## LOC100798621 – ATP-dependent Clp protease proteolytic subunit, Glycine max [I1JBF6]

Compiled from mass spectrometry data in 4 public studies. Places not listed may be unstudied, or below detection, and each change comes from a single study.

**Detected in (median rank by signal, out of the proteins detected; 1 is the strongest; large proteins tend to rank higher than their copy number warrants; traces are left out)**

- leaf (Glycine max with Tetranychus urticae) | no. 300 of 840 (1 study)
- leaf | no. 460 of 1400 (2 studies, 270 to 650)
- radicle | no. 1200 of 3100 (1 study)
- root | no. 1800 of 5500 (1 study)